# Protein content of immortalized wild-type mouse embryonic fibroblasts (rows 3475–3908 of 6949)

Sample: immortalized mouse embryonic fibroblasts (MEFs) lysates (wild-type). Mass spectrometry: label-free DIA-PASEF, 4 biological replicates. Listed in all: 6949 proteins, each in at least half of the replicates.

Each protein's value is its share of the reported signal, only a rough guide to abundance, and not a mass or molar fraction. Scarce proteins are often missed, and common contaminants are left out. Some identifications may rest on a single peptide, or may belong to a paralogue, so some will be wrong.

rank	gene	protein	amount (ppm)	seen_in
3475	Rhot2	Mitochondrial Rho GTPase 2	40	4/4
3476	Trim56	E3 ubiquitin-protein ligase TRIM56	40	4/4
3477	Acy1	Aminoacylase-1	40	4/4
3478	Top2b	DNA topoisomerase 2-beta	40	4/4
3479	Trappc4	Trafficking protein particle complex subunit 4	40	4/4
3480	RBM22	Pre-mRNA-splicing factor RBM22	40	4/4
3481	Ppm1f	Protein phosphatase 1F	40	4/4
3482	Pcca	Propionyl-CoA carboxylase alpha chain, mitochondrial	40	4/4
3483	Ovca2	Esterase OVCA2	40	4/4
3484	Abcb1b	ATP-dependent translocase ABCB1	40	4/4
3485	Cog8	Conserved oligomeric Golgi complex subunit 8	40	4/4
3486	Mrps11	Small ribosomal subunit protein uS11m	40	4/4
3487	Cask	Peripheral plasma membrane protein CASK	40	4/4
3488	Rabac1	Prenylated Rab acceptor protein 1	40	4/4
3489	Glce	D-glucuronyl C5-epimerase	40	4/4
3490	Ramac	RNA guanine-N7 methyltransferase activating subunit	40	4/4
3491	Nab1	NGFI-A-binding protein 1	40	4/4
3492	Ypel5	Protein yippee-like 5	40	4/4
3493	CREB1	Cyclic AMP-responsive element-binding protein 1	40	4/4
3494	Zbtb8os	Protein archease	40	4/4
3495	Mtr	Methionine synthase	40	4/4
3496	Man1b1	Endoplasmic reticulum mannosyl-oligosaccharide 1,2-alpha-mannosidase	40	4/4
3497	JAGN1	Protein jagunal homolog 1	40	4/4
3498	Elp2	Elongator complex protein 2	40	4/4
3499	Limd2	LIM domain-containing protein 2	40	4/4
3500	Braf	Serine/threonine-protein kinase B-raf	40	3/4
3501	Mark3	MAP/microtubule affinity-regulating kinase 3	40	4/4
3502	Mtmr1	Phosphatidylinositol-3-phosphate phosphatase MTMR1	39	4/4
3503	Rars2	Probable arginine--tRNA ligase, mitochondrial	39	4/4
3504	Plin2	Perilipin-2	39	4/4
3505	Npc1	NPC intracellular cholesterol transporter 1	39	4/4
3506	Lgalsl	Galectin-related protein	39	4/4
3507	Reep4	Receptor expression-enhancing protein 4	39	4/4
3508	Dlgap4	Disks large-associated protein 4	39	4/4
3509	GABARAPL2	Gamma-aminobutyric acid receptor-associated protein-like 2	39	4/4
3510	Abraxas2	BRISC complex subunit Abraxas 2	39	4/4
3511	Otud4	OTU domain-containing protein 4	39	4/4
3512	Trmt1	tRNA (guanine(26)-N(2))-dimethyltransferase	39	4/4
3513	Nedd1	Protein NEDD1	39	4/4
3514	Wapl	Wings apart-like protein homolog	39	4/4
3515	Pef1	Peflin	39	4/4
3516	Dnase2	Deoxyribonuclease-2-alpha	39	4/4
3517	Cdk5rap3	CDK5 regulatory subunit-associated protein 3	39	4/4
3518	Pcnt	Pericentrin	39	4/4
3519	Kcmf1	E3 ubiquitin-protein ligase KCMF1	39	4/4
3520	Irs2	Insulin receptor substrate 2	39	4/4
3521	Ilvbl	2-hydroxyacyl-CoA lyase 2	39	4/4
3522	Gcdh	Glutaryl-CoA dehydrogenase, mitochondrial	39	4/4
3523	Rbm17	Splicing factor 45	39	4/4
3524	Lyar	Cell growth-regulating nucleolar protein	39	4/4
3525	Mrpl2	Large ribosomal subunit protein uL2m	39	4/4
3526	Tcf25	Ribosome quality control complex subunit TCF25	39	4/4
3527	Nelfcd	Negative elongation factor D	39	4/4
3528	Pabpn1	Polyadenylate-binding protein 2	39	4/4
3529	Ndufc2	NADH dehydrogenase [ubiquinone] 1 subunit C2	39	4/4
3530	Gfer	FAD-linked sulfhydryl oxidase ALR	39	4/4
3531	Gmpr	GMP reductase 1	39	4/4
3532	Igf1r	Insulin-like growth factor 1 receptor	39	4/4
3533	Avl9	Late secretory pathway protein AVL9 homolog	39	4/4
3534	Gga2	ADP-ribosylation factor-binding protein GGA2	39	4/4
3535	Ube2s	Ubiquitin-conjugating enzyme E2 S	39	4/4
3536	Tp53rkb	EKC/KEOPS complex subunit Tp53rkb	39	4/4
3537	PCK1	Phosphoenolpyruvate carboxykinase, cytosolic [GTP]	39	4/4
3538	Eef1akmt1	EEF1A lysine methyltransferase 1	39	4/4
3539	Pten	Phosphatidylinositol 3,4,5-trisphosphate 3-phosphatase and dual-specificity protein phosphatase PTEN	39	4/4
3540	Pcyox1l	Prenylcysteine oxidase 1-like	39	4/4
3541	Plaat3	Phospholipase A and acyltransferase 3	39	4/4
3542	Hspbap1	HSPB1-associated protein 1	39	4/4
3543	Dmd	Dystrophin	39	4/4
3544	Haus8	HAUS augmin-like complex subunit 8	39	4/4
3545	Fip1l1	Pre-mRNA 3'-end-processing factor FIP1	39	4/4
3546	Ccna2	Cyclin-A2	39	4/4
3547	Mocs2	Molybdopterin synthase sulfur carrier subunit	39	4/4
3548	Exosc2	Exosome complex component RRP4	39	4/4
3549	Rab11fip1	Rab11 family-interacting protein 1	39	4/4
3550	Thada	tRNA (32-2'-O)-methyltransferase regulator THADA	39	4/4
3551	Gsdme	Gasdermin-E	39	4/4
3552	Pum2	Pumilio homolog 2	38	4/4
3553	Pde12	2',5'-phosphodiesterase 12	38	4/4
3554	Dimt1	Dimethyladenosine transferase	38	4/4
3555	E2f4	Transcription factor E2F4	38	4/4
3556	Mllt11	Protein AF1q	38	3/4
3557	Ptpn21	Tyrosine-protein phosphatase non-receptor type 21	38	4/4
3558	Ep300	Histone acetyltransferase p300	38	4/4
3559	Pja1	E3 ubiquitin-protein ligase Praja-1	38	4/4
3560	Smg6	Telomerase-binding protein EST1A	38	4/4
3561	Tm4sf1	Transmembrane 4 L6 family member 1	38	4/4
3562	Hsdl1	Inactive hydroxysteroid dehydrogenase-like protein 1	38	4/4
3563	Ube2g1	Ubiquitin-conjugating enzyme E2 G1	38	4/4
3564	Eif2d	Eukaryotic translation initiation factor 2D	38	4/4
3565	Mbd3	Methyl-CpG-binding domain protein 3	38	4/4
3566	Anapc5	Anaphase-promoting complex subunit 5	38	4/4
3567	Cd81	CD81 antigen	38	4/4
3568	Tbc1d5	TBC1 domain family member 5	38	4/4
3569	Malsu1	Mitochondrial assembly of ribosomal large subunit protein 1	38	4/4
3570	Bop1	Ribosome biogenesis protein BOP1	38	4/4
3571	Ccz1	Vacuolar fusion protein CCZ1 homolog	38	4/4
3572	Pdhx	Pyruvate dehydrogenase protein X component, mitochondrial	38	4/4
3573	Sdc1	Syndecan-1	38	4/4
3574	Fam76b	Protein FAM76B	38	4/4
3575	Cpne2	Copine-2	38	4/4
3576	Agpat3	1-acyl-sn-glycerol-3-phosphate acyltransferase gamma	38	4/4
3577	Rel	Proto-oncogene c-Rel	38	4/4
3578	Ufsp2	Ufm1-specific protease 2	38	4/4
3579	Zbed3	Zinc finger BED domain-containing protein 3	38	4/4
3580	Ldah	Lipid droplet-associated hydrolase	38	4/4
3581	Phlda3	Pleckstrin homology-like domain family A member 3	38	4/4
3582	Nelfa	Negative elongation factor A	38	4/4
3583	Cep41	Centrosomal protein of 41 kDa	38	4/4
3584	Gpd1l	Glycerol-3-phosphate dehydrogenase 1-like protein	38	4/4
3585	Ptp4a2	Protein tyrosine phosphatase type IVA 2	38	4/4
3586	Cpsf3	Cleavage and polyadenylation specificity factor subunit 3	38	4/4
3587	Txndc15	Thioredoxin domain-containing protein 15	38	4/4
3588	Smad3	Mothers against decapentaplegic homolog 3	38	4/4
3589	Phf6	PHD finger protein 6	38	4/4
3590	Gpcpd1	Glycerophosphocholine phosphodiesterase GPCPD1	38	4/4
3591	Rhog	Rho-related GTP-binding protein RhoG	38	4/4
3592	Ltn1	E3 ubiquitin-protein ligase listerin	38	4/4
3593	Pi4k2a	Phosphatidylinositol 4-kinase type 2-alpha	38	4/4
3594	Fah	Fumarylacetoacetase	38	4/4
3595	Colec12	Collectin-12	37	4/4
3596	Crlf1	Cytokine receptor-like factor 1	37	4/4
3597	Rnaseh2a	Ribonuclease H2 subunit A	37	4/4
3598	Cbr3	Carbonyl reductase [NADPH] 3	37	4/4
3599	Nxt1	NTF2-related export protein 1	37	4/4
3600	Tra2b	Transformer-2 protein homolog beta	37	4/4
3601	Rnf40	E3 ubiquitin-protein ligase BRE1B	37	4/4
3602	Chchd5	Coiled-coil-helix-coiled-coil-helix domain-containing protein 5	37	4/4
3603	Tra2a	Transformer-2 protein homolog alpha	37	4/4
3604	Crot	Peroxisomal carnitine O-octanoyltransferase	37	4/4
3605	Rabgef1	Rab5 GDP/GTP exchange factor	37	4/4
3606	Naxd	ATP-dependent (S)-NAD(P)H-hydrate dehydratase	37	4/4
3607	Tsc22d2	TSC22 domain family protein 2	37	4/4
3608	Edem3	ER degradation-enhancing alpha-mannosidase-like protein 3	37	4/4
3609	Ppp1r21	Protein phosphatase 1 regulatory subunit 21	37	4/4
3610	Retreg2	Reticulophagy regulator 2	37	4/4
3611	Slc5a3	Sodium/myo-inositol cotransporter	37	4/4
3612	Natd1	Protein NATD1	37	4/4
3613	Akap1	A-kinase anchor protein 1, mitochondrial	37	4/4
3614	Rptor	Regulatory-associated protein of mTOR	37	4/4
3615	Pelp1	Proline-, glutamic acid- and leucine-rich protein 1	37	4/4
3616	Pcnx3	Pecanex-like protein 3	37	3/4
3617	Itgb5	Integrin beta-5	37	4/4
3618	Pdzd8	PDZ domain-containing protein 8	37	4/4
3619	Ccdc22	Coiled-coil domain-containing protein 22	37	4/4
3620	Polb	DNA polymerase beta	37	4/4
3621	Prpf6	Pre-mRNA-processing factor 6	37	4/4
3622	Tmlhe	Trimethyllysine dioxygenase, mitochondrial	37	4/4
3623	Fcho2	F-BAR domain only protein 2	37	4/4
3624	Vps41	Vacuolar protein sorting-associated protein 41 homolog	37	4/4
3625	Mrpl40	Large ribosomal subunit protein mL40	37	4/4
3626	Asap1	Arf-GAP with SH3 domain, ANK repeat and PH domain-containing protein 1	37	4/4
3627	Lrrc14	Leucine-rich repeat-containing protein 14	37	4/4
3628	Bsdc1	BSD domain-containing protein 1	37	4/4
3629	Synrg	Synergin gamma	37	4/4
3630	Haus1	HAUS augmin-like complex subunit 1	37	4/4
3631	Ndufs3	NADH dehydrogenase [ubiquinone] iron-sulfur protein 3, mitochondrial	37	4/4
3632	Ddrgk1	DDRGK domain-containing protein 1	37	4/4
3633	Mettl2	tRNA N(3)-cytidine methyltransferase METTL2	37	4/4
3634	Tbc1d10b	TBC1 domain family member 10B	37	4/4
3635	Ppip5k2	Inositol hexakisphosphate and diphosphoinositol-pentakisphosphate kinase 2	37	4/4
3636	Ptgr2	Prostaglandin reductase 2	37	4/4
3637	FUCA1	Tissue alpha-L-fucosidase	37	3/4
3638	Hacd3	Very-long-chain (3R)-3-hydroxyacyl-CoA dehydratase 3	37	4/4
3639	Piezo1	Piezo-type mechanosensitive ion channel component 1	37	4/4
3640	Afg3l1	Mitochondrial inner membrane m-AAA protease component AFG3L1	37	4/4
3641	Fdxr	NADPH:adrenodoxin oxidoreductase, mitochondrial	37	4/4
3642	Rictor	Rapamycin-insensitive companion of mTOR	37	4/4
3643	Cpne8	Copine-8	37	4/4
3644	Recql	ATP-dependent DNA helicase Q1	37	4/4
3645	Exoc6b	Exocyst complex component 6B	37	4/4
3646	Lama5	Laminin subunit alpha-5	37	4/4
3647	Lman2l	VIP36-like protein	37	4/4
3648	Aldh7a1	Alpha-aminoadipic semialdehyde dehydrogenase	37	4/4
3649	Pals2	Protein PALS2	37	4/4
3650	Impa2	Inositol monophosphatase 2	37	4/4
3651	Slc11a2	Natural resistance-associated macrophage protein 2	37	3/4
3652	Dck	Deoxycytidine kinase	36	4/4
3653	Ntmt1	N-terminal Xaa-Pro-Lys N-methyltransferase 1	36	4/4
3654	Lrrc8a	Volume-regulated anion channel subunit LRRC8A	36	4/4
3655	Cux1	Homeobox protein cut-like 1	36	4/4
3656	POLE3	DNA polymerase epsilon subunit 3	36	4/4
3657	Psen1	Presenilin-1	36	4/4
3658	Lsm14a	Protein LSM14 homolog A	36	4/4
3659	Cox20	Cytochrome c oxidase assembly protein COX20, mitochondrial	36	4/4
3660	Gbp1	Guanylate-binding protein 1	36	4/4
3661	Ece1	Endothelin-converting enzyme 1	36	4/4
3662	Atp6v1h	V-type proton ATPase subunit H	36	4/4
3663	Cox6a1	Cytochrome c oxidase subunit 6A1, mitochondrial	36	4/4
3664	Phactr4	Phosphatase and actin regulator 4	36	4/4
3665	Tmem119	Transmembrane protein 119	36	4/4
3666	Sil1	Nucleotide exchange factor SIL1	36	4/4
3667	Parp12	Protein mono-ADP-ribosyltransferase PARP12	36	4/4
3668	Fbxo22	F-box only protein 22	36	4/4
3669	Alg2	Alpha-1,3/1,6-mannosyltransferase ALG2	36	4/4
3670	Riok2	Serine/threonine-protein kinase RIO2	36	4/4
3671	Nek6	Serine/threonine-protein kinase Nek6	36	4/4
3672	Fbl	rRNA 2'-O-methyltransferase fibrillarin	36	4/4
3673	Ogfod1	Prolyl 3-hydroxylase OGFOD1	36	4/4
3674	Nt5dc1	5'-nucleotidase domain-containing protein 1	36	4/4
3675	Wdr4	tRNA (guanine-N(7)-)-methyltransferase non-catalytic subunit WDR4	36	4/4
3676	Vmp1	Vacuole membrane protein 1	36	4/4
3677	Ndufa13	NADH dehydrogenase [ubiquinone] 1 alpha subcomplex subunit 13	36	4/4
3678	Ocrl	Inositol polyphosphate 5-phosphatase OCRL	36	4/4
3679	Hgh1	Protein HGH1 homolog	36	4/4
3680	Nfic	Nuclear factor 1 C-type	36	4/4
3681	Pcm1	Pericentriolar material 1 protein	36	4/4
3682	Mfn1	Mitofusin-1	36	4/4
3683	Pi4kb	Phosphatidylinositol 4-kinase beta	36	4/4
3684	Tle1	Transducin-like enhancer protein 1	36	4/4
3685	Fstl1	Follistatin-related protein 1	36	4/4
3686	Bcl9l	B-cell CLL/lymphoma 9-like protein	36	4/4
3687	Nab2	NGFI-A-binding protein 2	36	4/4
3688	Xrn1	5'-3' exoribonuclease 1	36	4/4
3689	Pwp1	Periodic tryptophan protein 1 homolog	36	4/4
3690	Dipk1a	Divergent protein kinase domain 1A	36	4/4
3691	Mcub	Calcium uniporter regulatory subunit MCUb, mitochondrial	36	4/4
3692	Pnkp	Bifunctional polynucleotide phosphatase/kinase	36	4/4
3693	Prickle2	Prickle-like protein 2	36	4/4
3694	Snx8	Sorting nexin-8	36	4/4
3695	Plxna1	Plexin-A1	36	4/4
3696	Tgoln1	Trans-Golgi network integral membrane protein 1	36	4/4
3697	Stard4	StAR-related lipid transfer protein 4	36	4/4
3698	App	Amyloid-beta precursor protein	36	4/4
3699	Flcn	Folliculin	36	4/4
3700	Rad50	DNA repair protein RAD50	36	4/4
3701	Parp9	Protein mono-ADP-ribosyltransferase PARP9	36	4/4
3702	Map2k7	Dual specificity mitogen-activated protein kinase kinase 7	36	4/4
3703	Usp39	Ubiquitin carboxyl-terminal hydrolase 39	36	4/4
3704	Tnip1	TNFAIP3-interacting protein 1	36	4/4
3705	Sugp1	SURP and G-patch domain-containing protein 1	36	4/4
3706	Lrrc57	Leucine-rich repeat-containing protein 57	36	4/4
3707	Stx5	Syntaxin-5	36	4/4
3708	Cog5	Conserved oligomeric Golgi complex subunit 5	36	4/4
3709	Rab4a	Ras-related protein Rab-4A	36	4/4
3710	Apobr	Apolipoprotein B receptor	36	4/4
3711	ANKRD46	Ankyrin repeat domain-containing protein 46	36	4/4
3712	Vps52	Vacuolar protein sorting-associated protein 52 homolog	36	4/4
3713	Ctr9	RNA polymerase-associated protein CTR9 homolog	36	4/4
3714	Stam	Signal transducing adapter molecule 1	36	4/4
3715	Tjap1	Tight junction-associated protein 1	36	4/4
3716	Katna1	Katanin p60 ATPase-containing subunit A1	36	4/4
3717	Atf7	Cyclic AMP-dependent transcription factor ATF-7	36	4/4
3718	Ddx10	Probable ATP-dependent RNA helicase DDX10	35	4/4
3719	Diaph3	Protein diaphanous homolog 3	35	4/4
3720	Mrps14	Small ribosomal subunit protein uS14m	35	4/4
3721	Kif3a	Kinesin-like protein KIF3A	35	4/4
3722	Alkbh5	RNA demethylase ALKBH5	35	4/4
3723	Ppil4	Peptidyl-prolyl cis-trans isomerase-like 4	35	4/4
3724	Sbno1	Protein strawberry notch homolog 1	35	4/4
3725	Pex19	Peroxisomal biogenesis factor 19	35	4/4
3726	Trmt10a	tRNA methyltransferase 10 homolog A	35	4/4
3727	Cbl	E3 ubiquitin-protein ligase CBL	35	4/4
3728	ARPC5L	Actin-related protein 2/3 complex subunit 5-like protein	35	4/4
3729	Srp19	Signal recognition particle 19 kDa protein	35	3/4
3730	Gatc	Glutamyl-tRNA(Gln) amidotransferase subunit C, mitochondrial	35	4/4
3731	Tdrd3	Tudor domain-containing protein 3	35	4/4
3732	Pip4k2b	Phosphatidylinositol 5-phosphate 4-kinase type-2 beta	35	4/4
3733	Tmem87a	Transmembrane protein 87A	35	4/4
3734	Snta1	Alpha-1-syntrophin	35	4/4
3735	Lrch2	Leucine-rich repeat and calponin homology domain-containing protein 2	35	4/4
3736	Pik3c2a	Phosphatidylinositol 4-phosphate 3-kinase C2 domain-containing subunit alpha	35	4/4
3737	Napg	Gamma-soluble NSF attachment protein	35	4/4
3738	Ube2a	Ubiquitin-conjugating enzyme E2 A	35	4/4
3739	Zmiz2	Zinc finger MIZ domain-containing protein 2	35	4/4
3740	Scaf8	SR-related and CTD-associated factor 8	35	4/4
3741	Mcts2	Malignant T-cell-amplified sequence 2	35	4/4
3742	Gtpbp4	GTP-binding protein 4	35	4/4
3743	Fkbp15	FK506-binding protein 15	35	4/4
3744	Gtf3c4	General transcription factor 3C polypeptide 4	35	4/4
3745	Dhx57	Putative ATP-dependent RNA helicase DHX57	35	4/4
3746	Rif1	Telomere-associated protein RIF1	35	4/4
3747	Nr3c1	Glucocorticoid receptor	35	4/4
3748	Mob1a	MOB kinase activator 1A	35	3/4
3749	Tab2	TGF-beta-activated kinase 1 and MAP3K7-binding protein 2	35	4/4
3750	Tm9sf1	Transmembrane 9 superfamily member 1	35	4/4
3751	Znf428	Zinc finger protein 428	35	4/4
3752	Osbpl11	Oxysterol-binding protein-related protein 11	35	4/4
3753	Nf2	Merlin	35	4/4
3754	Tlk2	Serine/threonine-protein kinase tousled-like 2	35	4/4
3755	Ergic2	Endoplasmic reticulum-Golgi intermediate compartment protein 2	35	4/4
3756	Rcc1	Regulator of chromosome condensation	35	4/4
3757	Rab11fip3	Rab11 family-interacting protein 3	35	4/4
3758	Agfg2	Arf-GAP domain and FG repeat-containing protein 2	35	4/4
3759	Fbxw8	F-box/WD repeat-containing protein 8	35	4/4
3760	Tefm	Transcription elongation factor, mitochondrial	35	4/4
3761	Nanp	N-acylneuraminate-9-phosphatase	35	4/4
3762	Wdr81	WD repeat-containing protein 81	35	4/4
3763	Ccdc93	Coiled-coil domain-containing protein 93	35	4/4
3764	Ttc27	Tetratricopeptide repeat protein 27	35	4/4
3765	Ten1	CST complex subunit TEN1	34	4/4
3766	Cdkn1b	Cyclin-dependent kinase inhibitor 1B	34	4/4
3767	Selenoh	Selenoprotein H	34	4/4
3768	Slc25a32	Solute carrier family 25 member 32	34	4/4
3769	Tor3a	Torsin-3A	34	4/4
3770	Bcap29	B-cell receptor-associated protein 29	34	4/4
3771	Apbb2	Amyloid beta precursor protein binding family B member 2	34	4/4
3772	Nipsnap1	Protein NipSnap homolog 1	34	4/4
3773	Kpna1	Importin subunit alpha-5	34	4/4
3774	Hspa12a	Heat shock 70 kDa protein 12A	34	4/4
3775	Hmgcr	3-hydroxy-3-methylglutaryl-coenzyme A reductase	34	4/4
3776	St3gal2	CMP-N-acetylneuraminate-beta-galactosamide-alpha-2,3-sialyltransferase 2	34	4/4
3777	Cyth3	Cytohesin-3	34	4/4
3778	Commd10	COMM domain-containing protein 10	34	4/4
3779	Kalrn	Kalirin	34	4/4
3780	Tubgcp2	Gamma-tubulin complex component 2	34	4/4
3781	Rnaseh2b	Ribonuclease H2 subunit B	34	4/4
3782	Nnmt	Nicotinamide N-methyltransferase	34	4/4
3783	RO60	RNA-binding protein Ro60	34	4/4
3784	Chmp4c	Charged multivesicular body protein 4c	34	4/4
3785	Ecsit	Evolutionarily conserved signaling intermediate in Toll pathway, mitochondrial	34	4/4
3786	Pnpla6	Patatin-like phospholipase domain-containing protein 6	34	4/4
3787	Polr2g	DNA-directed RNA polymerase II subunit RPB7	34	4/4
3788	Lpcat1	Lysophosphatidylcholine acyltransferase 1	34	4/4
3789	Ptgs2	Prostaglandin G/H synthase 2	34	4/4
3790	Aplp2	Amyloid beta precursor like protein 2	34	4/4
3791	Fndc3a	Fibronectin type-III domain-containing protein 3A	34	4/4
3792	Slc30a9	Proton-coupled zinc antiporter SLC30A9, mitochondrial	34	4/4
3793	Selenos	Selenoprotein S	34	4/4
3794	Anpep	Aminopeptidase N	34	3/4
3795	Mxra8	Matrix remodeling-associated protein 8	34	4/4
3796	Pcdhga4	Protocadherin gamma-A4	34	4/4
3797	Ash2l	Set1/Ash2 histone methyltransferase complex subunit ASH2	34	4/4
3798	Tpd52l1	Tumor protein D53	34	4/4
3799	Chaf1b	Chromatin assembly factor 1 subunit B	34	4/4
3800	Specc1	Cytospin-B	34	4/4
3801	Sfxn2	Sideroflexin-2	34	4/4
3802	Eif4e2	Eukaryotic translation initiation factor 4E type 2	34	4/4
3803	Sdad1	Protein SDA1 homolog	34	4/4
3804	Txlna	Alpha-taxilin	34	4/4
3805	Met	Hepatocyte growth factor receptor	34	4/4
3806	Bicd2	Protein bicaudal D homolog 2	34	4/4
3807	Scarb1	Scavenger receptor class B member 1	34	4/4
3808	Trim33	E3 ubiquitin-protein ligase TRIM33	34	4/4
3809	Chka	Choline kinase alpha	34	4/4
3810	Arhgap17	Rho GTPase-activating protein 17	34	4/4
3811	Lonp2	Lon protease homolog 2, peroxisomal	34	4/4
3812	Cyb5r2	NADH-cytochrome b5 reductase 2	34	4/4
3813	Wnk2	Serine/threonine-protein kinase WNK2	34	4/4
3814	Cmc2	COX assembly mitochondrial protein 2 homolog	34	4/4
3815	Mef2d	Myocyte-specific enhancer factor 2D	34	4/4
3816	Kgd4	Alpha-ketoglutarate dehydrogenase component 4	34	4/4
3817	Zfp36l2	mRNA decay activator protein ZFP36L2	34	4/4
3818	Pcolce2	Procollagen C-endopeptidase enhancer 2	34	4/4
3819	Rps6ka5	Ribosomal protein S6 kinase alpha-5	34	4/4
3820	Stag2	Cohesin subunit SA-2	34	4/4
3821	Amacr	Alpha-methylacyl-CoA racemase	34	4/4
3822	Acss3	Acyl-CoA synthetase short-chain family member 3, mitochondrial	34	4/4
3823	Znf598	E3 ubiquitin-protein ligase ZNF598	34	4/4
3824	Elovl1	Very long chain fatty acid elongase 1	34	4/4
3825	Gbe1	1,4-alpha-glucan-branching enzyme	34	4/4
3826	Ccnh	Cyclin-H	34	4/4
3827	Hnrnpc	Heterogeneous nuclear ribonucleoproteins C1/C2	34	4/4
3828	Ppwd1	Peptidylprolyl isomerase domain and WD repeat-containing protein 1	34	4/4
3829	Saraf	Store-operated calcium entry-associated regulatory factor	33	4/4
3830	Phf8	Histone lysine demethylase PHF8	33	4/4
3831	Prcp	Lysosomal Pro-X carboxypeptidase	33	4/4
3832	Tfb1m	Dimethyladenosine transferase 1, mitochondrial	33	4/4
3833	Vma22	Vacuolar ATPase assembly protein VMA22	33	4/4
3834	Ndufb1	NADH dehydrogenase [ubiquinone] 1 beta subcomplex subunit 1	33	4/4
3835	Pls1	Plastin-1	33	4/4
3836	Nat2	Arylamine N-acetyltransferase 2	33	4/4
3837	Ddx47	Probable ATP-dependent RNA helicase DDX47	33	4/4
3838	Serpinb8	Serpin B8	33	4/4
3839	P4ha3	Prolyl 4-hydroxylase subunit alpha-3	33	4/4
3840	Kif13a	Kinesin-like protein KIF13A	33	4/4
3841	STRBP	Spermatid perinuclear RNA-binding protein	33	4/4
3842	Ntan1	Protein N-terminal asparagine amidohydrolase	33	4/4
3843	Celf2	CUGBP Elav-like family member 2	33	4/4
3844	Nup85	Nuclear pore complex protein Nup85	33	4/4
3845	Pds5b	Sister chromatid cohesion protein PDS5 homolog B	33	4/4
3846	Peg3	Paternally-expressed gene 3 protein	33	4/4
3847	Sdcbp	Syntenin-1	33	4/4
3848	Wwc1	Protein KIBRA	33	4/4
3849	Gabarap	Gamma-aminobutyric acid receptor-associated protein	33	4/4
3850	SNRPC	U1 small nuclear ribonucleoprotein C	33	4/4
3851	Timm9	Mitochondrial import inner membrane translocase subunit Tim9	33	4/4
3852	Hint2	Adenosine 5'-monophosphoramidase HINT2	33	3/4
3853	Ftsj3	pre-rRNA 2'-O-ribose RNA methyltransferase FTSJ3	33	4/4
3854	Dag1	Dystroglycan 1	33	4/4
3855	Aldh4a1	Delta-1-pyrroline-5-carboxylate dehydrogenase, mitochondrial	33	4/4
3856	Isoc1	Isochorismatase domain-containing protein 1	33	4/4
3857	NABP2	SOSS complex subunit B1	33	4/4
3858	Calcoco1	Calcium-binding and coiled-coil domain-containing protein 1	33	4/4
3859	Rbm25	RNA-binding protein 25	33	4/4
3860	Tatdn1	Deoxyribonuclease TATDN1	33	4/4
3861	Bphl	Serine hydrolase BPHL	33	4/4
3862	Sacs	Sacsin	33	4/4
3863	Crbn	Protein cereblon	33	4/4
3864	Alkbh6	Probable RNA/DNA demethylase ALKBH6	33	4/4
3865	Osbpl8	Oxysterol-binding protein-related protein 8	33	4/4
3866	Prkrip1	PRKR-interacting protein 1	33	4/4
3867	Smarcc2	SWI/SNF complex subunit SMARCC2	33	4/4
3868	Nde1	Nuclear distribution protein nudE homolog 1	33	4/4
3869	Use1	Vesicle transport protein USE1	33	4/4
3870	L2hgdh	L-2-hydroxyglutarate dehydrogenase, mitochondrial	33	4/4
3871	Pgghg	Protein-glucosylgalactosylhydroxylysine glucosidase	33	4/4
3872	Phax	Phosphorylated adapter RNA export protein	33	4/4
3873	Ube2q2	Ubiquitin-conjugating enzyme E2 Q2	33	4/4
3874	Ift22	Intraflagellar transport protein 22 homolog	33	4/4
3875	Cdkn2aipnl	CDKN2AIP N-terminal-like protein	33	4/4
3876	Slx9	Ribosome biogenesis protein SLX9 homolog	33	4/4
3877	Agap3	Arf-GAP with GTPase, ANK repeat and PH domain-containing protein 3	33	4/4
3878	Eml3	Echinoderm microtubule-associated protein-like 3	33	4/4
3879	Pxdn	Peroxidasin homolog	33	4/4
3880	Ppp1r12c	Protein phosphatase 1 regulatory subunit 12C	33	4/4
3881	Rasa3	Ras GTPase-activating protein 3	33	4/4
3882	P3h3	Prolyl 3-hydroxylase 3	33	4/4
3883	Cd9	CD9 antigen	33	4/4
3884	Pi4ka	Phosphatidylinositol 4-kinase alpha	33	4/4
3885	Cdh2	Cadherin-2	33	4/4
3886	CIAO2A	Cytosolic iron-sulfur assembly component 2A	32	4/4
3887	Mxra7	Matrix-remodeling-associated protein 7	32	4/4
3888	Nelfe	Negative elongation factor E	32	4/4
3889	Sdhd	Succinate dehydrogenase [ubiquinone] cytochrome b small subunit, mitochondrial	32	4/4
3890	Ndufs6	NADH dehydrogenase [ubiquinone] iron-sulfur protein 6, mitochondrial	32	4/4
3891	Polrmt	DNA-directed RNA polymerase, mitochondrial	32	4/4
3892	Ankrd13a	Ankyrin repeat domain-containing protein 13A	32	4/4
3893	Serf2	Small EDRK-rich factor 2	32	4/4
3894	Smg9	Nonsense-mediated mRNA decay factor SMG9	32	4/4
3895	Nid1	Nidogen-1	32	4/4
3896	Nudt7	Peroxisomal coenzyme A diphosphatase NUDT7	32	3/4
3897	Golm1	Golgi membrane protein 1	32	4/4
3898	Ppp2r2d	Serine/threonine-protein phosphatase 2A 55 kDa regulatory subunit B delta isoform	32	4/4
3899	Ciao1	Probable cytosolic iron-sulfur protein assembly protein CIAO1	32	4/4
3900	Srbd1	S1 RNA-binding domain-containing protein 1	32	4/4
3901	Fam168a	Protein FAM168A	32	4/4
3902	Csnk1e	Casein kinase I isoform epsilon	32	4/4
3903	Gnl2	Nucleolar GTP-binding protein 2	32	4/4
3904	Rbpms	RNA-binding protein with multiple splicing	32	4/4
3905	Mark2	Serine/threonine-protein kinase MARK2	32	4/4
3906	Atl1	Atlastin-1	32	4/4
3907	Psmb8	Proteasome subunit beta type-8	32	4/4
3908	Golm2	Protein GOLM2	32	4/4